**Leucylglycine**

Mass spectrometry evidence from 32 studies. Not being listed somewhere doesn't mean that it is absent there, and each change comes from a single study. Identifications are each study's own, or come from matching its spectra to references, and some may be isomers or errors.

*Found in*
  blood plasma (Homo sapiens) | 8 studies
  feces (Homo sapiens) | 3 studies
  cecal contents (Mus musculus) | 3 studies
  skeletal muscle (Bos taurus) | 2 studies
  blood serum (Homo sapiens) | 2 studies
  colon contents (Mus musculus) | 2 studies
  right ventricle (Rattus norvegicus) | 2 studies
  MDCK cells (Canis lupus familiaris) | 1 study
  edible part (Capsicum annuum) | 1 study
  scalp (Homo sapiens) | 1 study
  blood serum (Homo sapiens with Plasmodium falciparum) | 1 study
  liver (Homo sapiens) | 1 study
  fallopian tube epithelial cells (Homo sapiens) | 1 study
  ovarian cancer cells (Homo sapiens) | 1 study
  red blood cells (Homo sapiens) | 1 study
  cecal contents (Mus musculus with Clostridioides difficile) | 1 study
  feces (Mus musculus) | 1 study
  cecum (Mus musculus with Escherichia coli) | 1 study
  cecum (Mus musculus) | 1 study
  spleen B cells (Mus musculus) | 1 study
  cultured kidney cells (Mus musculus) | 1 study
  heart (Mus musculus) | 1 study
  colon mucosa (Mus musculus) | 1 study
  stomach contents (Mus musculus) | 1 study
  proximal small intestine contents (Mus musculus) | 1 study
  mid small intestine contents (Mus musculus) | 1 study
  distal small intestine contents (Mus musculus) | 1 study
  gastrocnemius muscle (Mus musculus) | 1 study
  rumen fluid (Ovis aries) | 1 study
  edible part (Solanum lycopersicum) | 1 study
  feces (microbial community with Homo sapiens) | 1 study

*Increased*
  stool of people with primary Clostridioides difficile infection | week 2 vs week 1 after diagnosis | 2.2x (n=46)
  stool of people with primary Clostridioides difficile infection | week 4 vs week 1 after diagnosis | 3.3x (n=36)

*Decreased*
  luminal contents of the cecum of C57BL/6 mice | amoxicillin vs vehicle | 14x (n=6)
  luminal contents of the colon of C57BL/6 mice | amoxicillin vs vehicle | 3.8x (n=5)
  cooked pectoralis profundus muscle of Black Angus cattle | pasture-finished vs grain-finished | 2.7x (n=18)
  longissimus dorsi muscle (ribeye) of Black Angus cattle | grass-fed (pasture-finished) vs grain-fed | 3.2x (n=8)